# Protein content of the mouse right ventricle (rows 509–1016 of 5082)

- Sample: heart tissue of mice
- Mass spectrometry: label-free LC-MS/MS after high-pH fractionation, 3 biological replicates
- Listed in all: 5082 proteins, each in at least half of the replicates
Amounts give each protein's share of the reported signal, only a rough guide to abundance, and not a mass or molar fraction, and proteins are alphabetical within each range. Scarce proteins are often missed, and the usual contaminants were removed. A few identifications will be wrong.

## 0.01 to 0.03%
Symbol	Description
"SEPT7"	septin 7
Aars1	Alanine--tRNA ligase, cytoplasmic
Abcb8	Mitochondrial potassium channel ATP-binding subunit
Acacb	Acetyl-CoA carboxylase 2
Acad11	acyl-Coenzyme A dehydrogenase family, member 11
Acot1	Acyl-coenzyme A thioesterase 1
Acot9/Acot10	Acyl-coenzyme A thioesterase 9, mitochondrial
Acsf2	Medium-chain acyl-CoA ligase ACSF2, mitochondrial
Actn1	Alpha-actinin-1
Actr3	Actin-related protein 3
Acyp2	Acylphosphatase-2
Adhfe1	Hydroxyacid-oxoacid transhydrogenase, mitochondrial
Adsl	Adenylosuccinate lyase
Afg1l	AFG1-like ATPase
Ahcy	Adenosylhomocysteinase
Aimp1	aminoacyl tRNA synthetase complex-interacting multifunctional protein 1
Ak4	Adenylate kinase 4, mitochondrial
Akr1a1	Aldo-keto reductase family 1 member A1
Akr7a2	Aflatoxin B1 aldehyde reductase member 2
Aldh1a1	Aldehyde dehydrogenase 1A1
Aldh1b1	Aldehyde dehydrogenase X, mitochondrial
Anp32a	Acidic leucine-rich nuclear phosphoprotein 32 family member A
Anxa1	Annexin A1
Anxa11	Annexin A11
Anxa3	Annexin A3
Anxa7	annexin A7
Ap1b1	AP-1 complex subunit beta-1
Apip	Methylthioribulose-1-phosphate dehydratase
Apobec2	C->U-editing enzyme APOBEC-2
Apoc1	Apolipoprotein C-I
Apoh	Beta-2-glycoprotein 1
Arcn1	Coatomer subunit delta
Asrgl1	Isoaspartyl peptidase/L-asparaginase
Atad1	Outer mitochondrial transmembrane helix translocase
Atic	Bifunctional purine biosynthesis protein ATIC
Atox1	Copper transport protein ATOX1
Atp5mk	ATP synthase F(0) complex subunit k, mitochondrial
Bag3	BAG family molecular chaperone regulator 3
Bcam	Basal cell adhesion molecule
Bckdhb	2-oxoisovalerate dehydrogenase subunit beta, mitochondrial
Bcl2l13	Bcl-2-like protein 13
Bola3	BolA-like protein 3
Bpgm	Bisphosphoglycerate mutase
Bphl	Serine hydrolase BPHL
Bpnt1	3'(2'),5'-bisphosphate nucleotidase 1
Ca1	Carbonic anhydrase 1
Cacna2d1	Voltage-dependent calcium channel subunit alpha-2/delta-1
Camk2d	calcium/calmodulin-dependent protein kinase II, delta
Cand2	Cullin-associated NEDD8-dissociated protein 2
Canx	Calnexin
Cap1	Adenylyl cyclase-associated protein 1
Cap2	Adenylyl cyclase-associated protein 2
Capn2	Calpain-2 catalytic subunit
Capza2	F-actin-capping protein subunit alpha-2
Capzb	F-actin-capping protein subunit beta
Cast	calpastatin
Cav1	Caveolin-1
Ccdc90b	Coiled-coil domain-containing protein 90B, mitochondrial
Cdc42	Cell division control protein 42 homolog
Cdh13	Cadherin-13
Ces1c	Carboxylesterase 1C
Cfh	complement component factor h
Chchd2	Coiled-coil-helix-coiled-coil-helix domain-containing protein 2
Cisd3	CDGSH iron-sulfur domain-containing protein 3, mitochondrial
Ckap4	Cytoskeleton-associated protein 4
Clip1	CAP-Gly domain-containing linker protein 1
Clpp	ATP-dependent Clp protease proteolytic subunit, mitochondrial
Clu	Clusterin
Cluh	clustered mitochondria (cluA/CLU1) homolog
Cmbl	Carboxymethylenebutenolidase homolog
Cmya5	cardiomyopathy associated 5
Cndp2	Cytosolic non-specific dipeptidase
Cobll1	Cobl-like 1
Col6a1	Collagen alpha-1(VI) chain
Col6a3	collagen, type VI, alpha 3
Copa	Coatomer subunit alpha
Cops4	COP9 signalosome complex subunit 4
Coq10a	coenzyme Q10 homolog A (yeast)
Coq3	Ubiquinone biosynthesis O-methyltransferase, mitochondrial
Coq5	2-methoxy-6-polyprenyl-1,4-benzoquinol methylase, mitochondrial
Cox20	Cytochrome c oxidase assembly protein COX20, mitochondrial
Cox6a1	Cytochrome c oxidase subunit 6A1, mitochondrial
Cox7b	Cytochrome c oxidase subunit 7B, mitochondrial
Cp	Ceruloplasmin
Csrp1	Cysteine and glycine-rich protein 1
Ctsb	Cathepsin B
Cyb5r3	NADH-cytochrome b5 reductase 3
Dag1	Dystroglycan 1
Dctn1	Dynactin subunit 1
Dctn2	Dynactin subunit 2
Ddb1	DNA damage-binding protein 1
Ddx1	ATP-dependent RNA helicase DDX1
Ddx39b	Spliceosome RNA helicase Ddx39b
Ddx3y	ATP-dependent RNA helicase DDX3Y
Ddx5	DEAD (Asp-Glu-Ala-Asp) box polypeptide 5
Dhrs11	Dehydrogenase/reductase SDR family member 11
Dnaja2	DnaJ homolog subfamily A member 2
Dnaja3	DnaJ homolog subfamily A member 3, mitochondrial
Dnm2	Dynamin-2
Dnpep	Aspartyl aminopeptidase
Dst	Dystonin
Dync1li1	Cytoplasmic dynein 1 light intermediate chain 1
Dynll2	Dynein light chain 2, cytoplasmic
Echdc3	Enoyl-CoA hydratase domain-containing protein 3, mitochondrial
Eef1a1	Elongation factor 1-alpha 1
Eef1b	Elongation factor 1-beta
Eif2s3x	Eukaryotic translation initiation factor 2 subunit 3, X-linked
Eif3a	Eukaryotic translation initiation factor 3 subunit A
Eif4g1	Eukaryotic translation initiation factor 4 gamma 1
Elob	Elongin-B
Endog	Endonuclease G, mitochondrial
Epb41	erythrocyte protein band 4.1
Ethe1	Persulfide dioxygenase ETHE1, mitochondrial
Ezr	Ezrin
F13a1	Coagulation factor XIII A chain
Fahd2a	Oxaloacetate tautomerase Fahd2a, mitochondrial
Fam136a	Protein FAM136A
Fbn1	Fibrillin-1
Fech	ferrochelatase
Fhl1	four and a half LIM domains 1
Fis1	Mitochondrial fission 1 protein
Fkbp4	Peptidyl-prolyl cis-trans isomerase FKBP4
Flnb	Filamin-B
Fth1	Ferritin heavy chain
Fundc2	FUN14 domain-containing protein 2
Fyco1	FYVE and coiled-coil domain-containing protein 1
Gars1	Glycine--tRNA ligase
Gart	Trifunctional purine biosynthetic protein adenosine-3
Gcdh	glutaryl-Coenzyme A dehydrogenase
Gdi1	Rab GDP dissociation inhibitor alpha
Gk	Glycerol kinase
Glg1	Golgi apparatus protein 1
Glod4	Glyoxalase domain-containing protein 4
Glrx3	Glutaredoxin-3
Gm20547	predicted gene 20547
Gmpr	GMP reductase 1
Gnai2	Guanine nucleotide-binding protein G(i) subunit alpha-2
Gnb2	Guanine nucleotide-binding protein G(I)/G(S)/G(T) subunit beta-2
Golga4	Golgin subfamily A member 4
Gpc1	Glypican-1
Gpd1l	Glycerol-3-phosphate dehydrogenase 1-like protein
Gpd2	glycerol phosphate dehydrogenase 2, mitochondrial
Gpt	Alanine aminotransferase 1
Gpx1	Glutathione peroxidase 1
Gpx4	Phospholipid hydroperoxide glutathione peroxidase GPX4
Gspt1	Eukaryotic peptide chain release factor GTP-binding subunit ERF3A
Gstz1	Maleylacetoacetate isomerase
Gyg	glycogenin
Gys1	Glycogen [starch] synthase, muscle
H1-4	Histone H1.4
H2ac20/Hist2h2aa1	Histone H2A type 2-C
H2bc7/H2bc4/H2bc18	Histone H2B type 1-F/J/L
H4c1	Histone H4
Hagh	hydroxyacyl glutathione hydrolase
Hdhd2	Haloacid dehalogenase-like hydrolase domain-containing protein 2
Hdlbp	Vigilin
Hmgcl	Hydroxymethylglutaryl-CoA lyase, mitochondrial
Hnrnpa1	heterogeneous nuclear ribonucleoprotein A1
Hnrnpd	Heterogeneous nuclear ribonucleoprotein D0
Hnrnpm	Heterogeneous nuclear ribonucleoprotein M
Hnrnpu	Heterogeneous nuclear ribonucleoprotein U
Hspa4l	heat shock protein 4 like
Hspb7	Heat shock protein beta-7
Hsph1	Heat shock protein 105 kDa
Iba57	Iron-sulfur cluster assembly factor IBA57, mitochondrial
Impa1	inositol (myo)-1(or 4)-monophosphatase 1
Isoc2a	Isochorismatase domain-containing protein 2A
Itga7	integrin alpha 7
Itih2	Inter-alpha-trypsin inhibitor heavy chain H2
Itpa	Inosine triphosphate pyrophosphatase
Jup	Junction plakoglobin
Kars	lysyl-tRNA synthetase
Kif21a	Kinesin-like protein KIF21A
Kif5b	Kinesin-1 heavy chain
Klhl41	Kelch-like protein 41
Kpnb1	Importin subunit beta-1
Kyat3	Kynurenine--oxoglutarate transaminase 3
L2hgdh	L-2-hydroxyglutarate dehydrogenase, mitochondrial
Lamb2	Laminin subunit beta-2
Lasp1	LIM and SH3 domain protein 1
Lims1	LIM and senescent cell antigen-like domains 1
Lmnb1	Lamin-B1
Lpl	Lipoprotein lipase
Lta4h	Leukotriene A-4 hydrolase
Lum	Lumican
Lypla1	Acyl-protein thioesterase 1
Mapre2	Microtubule-associated protein RP/EB family member 2
Mapt	Microtubule-associated protein tau
Mcee	Methylmalonyl-CoA epimerase, mitochondrial
Me1	NADP-dependent malic enzyme
Mecr	Enoyl-[acyl-carrier-protein] reductase, mitochondrial
Mfn1	Mitofusin-1
Mgll	Monoglyceride lipase
Micos10	MICOS complex subunit Mic10
Mlycd	Malonyl-CoA decarboxylase, mitochondrial
Mmaa	Methylmalonic aciduria type A homolog, mitochondrial
Mpc2	Mitochondrial pyruvate carrier 2
Mrrf	Ribosome-recycling factor, mitochondrial
Msra	Mitochondrial peptide methionine sulfoxide reductase
Msrb3	methionine sulfoxide reductase B3
Mtap	S-methyl-5'-thioadenosine phosphorylase
Mtch2	Mitochondrial carrier homolog 2
Mthfd1	C-1-tetrahydrofolate synthase, cytoplasmic
Mup14	major urinary protein 14
Myh9	Myosin-9
Myl4	myosin, light polypeptide 4
Myl7	Myosin regulatory light chain 2, atrial isoform
Myoz2	Myozenin-2
Mypn	Myopalladin
Nap1l4	Nucleosome assembly protein 1-like 4
Naxd	carbohydrate kinase domain containing
Naxe	NAD(P)H-hydrate epimerase
Nceh1	Neutral cholesterol ester hydrolase 1
Ncl	Nucleolin
Ndufb11	NADH dehydrogenase [ubiquinone] 1 beta subcomplex subunit 11, mitochondrial
Ndufb8	NADH dehydrogenase [ubiquinone] 1 beta subcomplex subunit 8, mitochondrial
Ndufv3	NADH dehydrogenase (ubiquinone) flavoprotein 3
Nexn	Nexilin
Nfs1	Cysteine desulfurase
Nit2	Omega-amidase NIT2
Nono	Non-POU domain-containing octamer-binding protein
Nploc4	Nuclear protein localization protein 4 homolog
Nrap	Nebulin-related-anchoring protein
Nsfl1c	NSFL1 cofactor p47
Nt5c3a	Cytosolic 5'-nucleotidase 3A
Nucb1	nucleobindin 1
Nutf2	Nuclear transport factor 2
Ociad1	OCIA domain-containing protein 1
Ola1	Obg-like ATPase 1
Oplah	5-oxoprolinase
Osbp	Oxysterol-binding protein 1
Oxnad1	Oxidoreductase NAD-binding domain-containing protein 1
Pa2g4	Proliferation-associated protein 2G4
Pafah1b1	Platelet-activating factor acetylhydrolase IB subunit beta
Paics	Bifunctional phosphoribosylaminoimidazole carboxylase/phosphoribosylaminoimidazole succinocarboxamide synthetase
Pcmt1	Protein-L-isoaspartate(D-aspartate) O-methyltransferase
Pdia4	protein disulfide isomerase associated 4
Pdia6	protein disulfide isomerase associated 6
Pdk1	[Pyruvate dehydrogenase (acetyl-transferring)] kinase isozyme 1, mitochondrial
Pdk2	[Pyruvate dehydrogenase (acetyl-transferring)] kinase isozyme 2, mitochondrial
Pdk4	[Pyruvate dehydrogenase (acetyl-transferring)] kinase isozyme 4, mitochondrial
Pdlim1	PDZ and LIM domain protein 1
Perm1	PGC-1 and ERR-induced regulator in muscle protein 1
Pfkl	ATP-dependent 6-phosphofructokinase, liver type
Pgd	6-phosphogluconate dehydrogenase, decarboxylating
Pgls	6-phosphogluconolactonase
Pgm5	Phosphoglucomutase-like protein 5
Pgp	Glycerol-3-phosphate phosphatase
Phpt1	14 kDa phosphohistidine phosphatase
Pitrm1	Presequence protease, mitochondrial
Pkp2	Plakophilin-2
Plpbp	Pyridoxal phosphate homeostasis protein
Pmpcb	Mitochondrial-processing peptidase subunit beta
Ppa1	Inorganic pyrophosphatase
Ppib	Peptidyl-prolyl cis-trans isomerase B
Ppp1ca	Serine/threonine-protein phosphatase PP1-alpha catalytic subunit
Ppp1r3a	Protein phosphatase 1 regulatory subunit 3A
Prdx4	Peroxiredoxin-4
Prep	Prolyl endopeptidase
Prkaca	cAMP-dependent protein kinase catalytic subunit alpha
Prkar1a	cAMP-dependent protein kinase type I-alpha regulatory subunit
Prkar2a	protein kinase, cAMP dependent regulatory, type II alpha
Psma1	Proteasome subunit alpha type-1
Psma2	Proteasome subunit alpha type-2
Psma3	Proteasome subunit alpha type-3
Psma4	Proteasome subunit alpha type-4
Psma5	Proteasome subunit alpha type-5
Psma6	Proteasome subunit alpha type-6
Psmb1	Proteasome subunit beta type-1
Psmc1	26S proteasome regulatory subunit 4
Psmc2	26S proteasome regulatory subunit 7
Psmc3	26S proteasome regulatory subunit 6A
Psmc4	26S proteasome regulatory subunit 6B
Psmc5	26S proteasome regulatory subunit 8
Psmc6	26S proteasome regulatory subunit 10B
Psmd1	26S proteasome non-ATPase regulatory subunit 1
Psmd11	26S proteasome non-ATPase regulatory subunit 11
Psmd12	26S proteasome non-ATPase regulatory subunit 12
Psmd13	26S proteasome non-ATPase regulatory subunit 13
Psmd2	26S proteasome non-ATPase regulatory subunit 2
Psmd3	26S proteasome non-ATPase regulatory subunit 3
Psme2	Proteasome activator complex subunit 2
Ptgr2	Prostaglandin reductase 2
Ptgr3	Prostaglandin reductase-3
Ptpn11	Tyrosine-protein phosphatase non-receptor type 11
Qars1	Glutamine--tRNA ligase
Qdpr	Dihydropteridine reductase
Rab10	Ras-related protein Rab-10
Rab11b/Rab11a	Ras-related protein Rab-11B
Rab14	Ras-related protein Rab-14
Rab1a	Ras-related protein Rab-1A
Rab21	Ras-related protein Rab-21
Rab6a	Ras-related protein Rab-6A
Rab7a	Ras-related protein Rab-7a
Rac1/Rac3	Ras-related C3 botulinum toxin substrate 1
Rack1	Small ribosomal subunit protein RACK1
Ran	GTP-binding nuclear protein Ran
Rap1b	Ras-related protein Rap-1b
Rars1	Arginine--tRNA ligase, cytoplasmic
Rdx	Radixin
Rhoa	Transforming protein RhoA
Rmdn1	Regulator of microtubule dynamics protein 1
Rpl11	Large ribosomal subunit protein uL5
Rpl12	Large ribosomal subunit protein uL11
Rpl13	Large ribosomal subunit protein eL13
Rpl13a	Large ribosomal subunit protein uL13
Rpl14	Large ribosomal subunit protein eL14
Rpl15	Large ribosomal subunit protein eL15
Rpl17	Large ribosomal subunit protein uL22
Rpl18	ribosomal protein L18
Rpl18a	Large ribosomal subunit protein eL20
Rpl19	Large ribosomal subunit protein eL19
Rpl21	Large ribosomal subunit protein eL21
Rpl23	Large ribosomal subunit protein uL14
Rpl23a	Large ribosomal subunit protein uL23
Rpl24	Large ribosomal subunit protein eL24
Rpl26	Large ribosomal subunit protein uL24
Rpl27	Large ribosomal subunit protein eL27
Rpl27a	Large ribosomal subunit protein uL15
Rpl28	Large ribosomal subunit protein eL28
Rpl29	Large ribosomal subunit protein eL29
Rpl3	Large ribosomal subunit protein uL3
Rpl30	Large ribosomal subunit protein eL30
Rpl31	Large ribosomal subunit protein eL31
Rpl32	Large ribosomal subunit protein eL32
Rpl34	Large ribosomal subunit protein eL34
Rpl35	Large ribosomal subunit protein uL29
Rpl35a	Large ribosomal subunit protein eL33
Rplp0	Large ribosomal subunit protein uL10
Rplp1	Large ribosomal subunit protein P1
Rpn1	Dolichyl-diphosphooligosaccharide--protein glycosyltransferase subunit 1
Rps10	Small ribosomal subunit protein eS10
Rps11	Small ribosomal subunit protein uS17
Rps13	Small ribosomal subunit protein uS15
Rps14	Small ribosomal subunit protein uS11
Rps15a	Small ribosomal subunit protein uS8
Rps17	Small ribosomal subunit protein eS17
Rps18	Small ribosomal subunit protein uS13
Rps23	Small ribosomal subunit protein uS12
Rps25	Small ribosomal subunit protein eS25
Rps26	Small ribosomal subunit protein eS26
Rps28	Small ribosomal subunit protein eS28
Rps5	Small ribosomal subunit protein uS7
Rtcb	RNA-splicing ligase RtcB homolog
S100a10	Protein S100-A10
Sccpdh	Saccharopine dehydrogenase-like oxidoreductase
Sec31a	Protein transport protein Sec31A
Sec31b	Protein transport protein Sec31B
Serbp1	SERPINE1 mRNA-binding protein 1
Serpina1b	Alpha-1-antitrypsin 1-2
Sfpq	Splicing factor, proline- and glutamine-rich
Sgcd	Delta-sarcoglycan
Shmt2	Serine hydroxymethyltransferase, mitochondrial
Slc4a1	Band 3 anion transport protein
Slc8a1	solute carrier family 8 (sodium/calcium exchanger), member 1
Slc9a3r2	solute carrier family 9 (sodium/hydrogen exchanger), member 3 regulator 2
Slirp	SRA stem-loop-interacting RNA-binding protein, mitochondrial
Smpx	Small muscular protein
Snca	Alpha-synuclein
Snd1	Staphylococcal nuclease domain-containing protein 1
Snta1	Alpha-1-syntrophin
Speg	SPEG complex locus
St13	Hsc70-interacting protein
Suox	Sulfite oxidase, mitochondrial
Syncrip	Heterogeneous nuclear ribonucleoprotein Q
Tacc2	transforming, acidic coiled-coil containing protein 2
Tagln	Transgelin
Tfam	Transcription factor A, mitochondrial
Tha1	threonine aldolase 1
Thbs1	thrombospondin 1
Timm10	Mitochondrial import inner membrane translocase subunit Tim10
Timm13	Mitochondrial import inner membrane translocase subunit Tim13
Timm50	Mitochondrial import inner membrane translocase subunit TIM50
Timm8a1	Mitochondrial import inner membrane translocase subunit Tim8 A
Timm9	Mitochondrial import inner membrane translocase subunit Tim9
Tkt	Transketolase
Tln2	talin 2
Tmed10	Transmembrane emp24 domain-containing protein 10
Tomm70	Mitochondrial import receptor subunit TOM70
Tppp3	Tubulin polymerization-promoting protein family member 3
Tsfm	Elongation factor Ts, mitochondrial
Tst	Thiosulfate sulfurtransferase
Tubb5	Tubulin beta-5 chain
Txnl1	thioredoxin-like 1
Txnrd1	Thioredoxin reductase 1, cytoplasmic
Ube2l3	ubiquitin-conjugating enzyme E2L 3
Ube2n	Ubiquitin-conjugating enzyme E2 N
Ube2v1	Ubiquitin-conjugating enzyme E2 variant 1
Uchl3/Uchl4	Ubiquitin carboxyl-terminal hydrolase isozyme L3
Usp5	Ubiquitin carboxyl-terminal hydrolase 5
Utrn	utrophin
Vapa	Vesicle-associated membrane protein-associated protein A
Vps35	Vacuolar protein sorting-associated protein 35
Vwa5a	von Willebrand factor A domain-containing protein 5A
Wars1	Tryptophan--tRNA ligase, cytoplasmic
Xdh	Xanthine dehydrogenase/oxidase
Ywhab	14-3-3 protein beta/alpha
Ywhah	14-3-3 protein eta
Ywhaq	14-3-3 protein theta

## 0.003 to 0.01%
Gene	Protein name
Acsf3	Malonate--CoA ligase ACSF3, mitochondrial
Actr1a	Alpha-centractin
Akap1	A-kinase anchor protein 1, mitochondrial
Alad	Delta-aminolevulinic acid dehydratase
Amacr	Alpha-methylacyl-CoA racemase
Anxa4	Annexin A4
Ap2m1	AP-2 complex subunit mu
Arpc1a	Actin-related protein 2/3 complex subunit 1A
Arpc2	Actin-related protein 2/3 complex subunit 2
As3mt	Arsenite methyltransferase
Asph	Aspartyl/asparaginyl beta-hydroxylase
Blmh	Bleomycin hydrolase
Blvra	Biliverdin reductase A
C1qbp	complement component 1, q subcomponent binding protein
Cald1	caldesmon 1
Calu	Calumenin
Cand1	Cullin-associated NEDD8-dissociated protein 1
Clpx	ATP-dependent clpX-like chaperone, mitochondrial
Cltb	Clathrin light chain B
Cmc2	COX assembly mitochondrial protein 2 homolog
Cnbp	CCHC-type zinc finger nucleic acid binding protein
Col6a2	Collagen alpha-2(VI) chain
Cops2	COP9 signalosome complex subunit 2
Cryz	Quinone oxidoreductase
Cttn	Src substrate cortactin
Cul5	cullin 5
Dnaja4	DnaJ homolog subfamily A member 4
Dnajc11	DnaJ homolog subfamily C member 11
Dpysl3	Dihydropyrimidinase-related protein 3
Ecpas	Proteasome adapter and scaffold protein ECM29
Eif1	Eukaryotic translation initiation factor 1
Eif2s1	Eukaryotic translation initiation factor 2 subunit 1
Eloc	Elongin-C
F2	Prothrombin
Farsb	Phenylalanine--tRNA ligase beta subunit
Fblim1	Filamin-binding LIM protein 1
Fbp2	Fructose-1,6-bisphosphatase isozyme 2
Fxr1	RNA-binding protein FXR1
G3bp1	Ras GTPase-activating protein-binding protein 1
Gbe1	1,4-alpha-glucan-branching enzyme
Gja1	Gap junction alpha-1 protein
Glrx5	Glutaredoxin-related protein 5, mitochondrial
Glul	Glutamine synthetase
Hars1	Histidine--tRNA ligase, cytoplasmic
Hccs	Holocytochrome c-type synthase
Hnrnph1	heterogeneous nuclear ribonucleoprotein H1
Hnrnpl	heterogeneous nuclear ribonucleoprotein L
Hp1bp3	heterochromatin protein 1, binding protein 3
Hspb2	Heat shock protein beta-2
Hyou1	Hypoxia up-regulated protein 1
Iqgap1	Ras GTPase-activating-like protein IQGAP1
Itih1	Inter-alpha-trypsin inhibitor heavy chain H1
Kyat1	Kynurenine--oxoglutarate transaminase 1
Lmcd1	LIM and cysteine-rich domains protein 1
Manf	Mesencephalic astrocyte-derived neurotrophic factor
Mdp1	Magnesium-dependent phosphatase 1
Micos13	MICOS complex subunit MIC13
Mix23	Protein MIX23
Mlip	Muscular LMNA-interacting protein
Mrpl37	Large ribosomal subunit protein mL37
Mtfp1	Mitochondrial fission process protein 1
Mvp	Major vault protein
Nadk2	NAD kinase 2, mitochondrial
Ndufa1	NADH dehydrogenase [ubiquinone] 1 alpha subcomplex subunit 1
Ndufa3	NADH dehydrogenase [ubiquinone] 1 alpha subcomplex subunit 3
Ndufaf2	NADH dehydrogenase [ubiquinone] 1 alpha subcomplex assembly factor 2
Ndufaf4	NADH dehydrogenase [ubiquinone] 1 alpha subcomplex assembly factor 4
Nfu1	NFU1 iron-sulfur cluster scaffold homolog (S. cerevisiae)
Nqo1	NAD(P)H dehydrogenase [quinone] 1
Nqo2	Ribosyldihydronicotinamide dehydrogenase [quinone]
Nudt2	Bis(5'-nucleosyl)-tetraphosphatase [asymmetrical]
Oxsm	3-oxoacyl-[acyl-carrier-protein] synthase, mitochondrial
Pacs1	Phosphofurin acidic cluster sorting protein 1
Pakap	PALM2-AKAP2 fusion protein
Palld	Palladin
Pcbp2	Poly(rC)-binding protein 2
Pfkp	ATP-dependent 6-phosphofructokinase, platelet type
Pnpt1	Polyribonucleotide nucleotidyltransferase 1, mitochondrial
Ppid	Peptidyl-prolyl cis-trans isomerase D
Ppp2ca	Serine/threonine-protein phosphatase 2A catalytic subunit alpha isoform
Prxl2b	Prostamide/prostaglandin F synthase
Psmb2	Proteasome subunit beta type-2
Psmd4	26S proteasome non-ATPase regulatory subunit 4
Psmd7	26S proteasome non-ATPase regulatory subunit 7
Ptma	Prothymosin alpha
Rab1b	Ras-related protein Rab-1B
Rock2	Rho-associated coiled-coil containing protein kinase 2
Rpl36	Large ribosomal subunit protein eL36
Rpl9	Large ribosomal subunit protein uL6
Rps21	Small ribosomal subunit protein eS21
Rtn2	Reticulon-2
RTRAF	RNA transcription, translation and transport factor protein
S100a11	Protein S100-A11
S100a6	Protein S100-A6
Septin2	Septin-2
Sgca	Alpha-sarcoglycan
Sgcb	Beta-sarcoglycan
Sh3bgr	SH3 domain-binding glutamic acid-rich protein
Slc25a22	Mitochondrial glutamate carrier 1
Tango2	Transport and Golgi organization 2 homolog
Tfrc	Transferrin receptor protein 1
Timm8b	Mitochondrial import inner membrane translocase subunit Tim8 B
Tomm40	Mitochondrial import receptor subunit TOM40 homolog
Tpp2	Tripeptidyl-peptidase 2
Tuba8	Tubulin alpha-8 chain
Twf2	Twinfilin-2
Txn2	Thioredoxin, mitochondrial
Usp14	Ubiquitin carboxyl-terminal hydrolase 14
Ybx1	Y-box-binding protein 1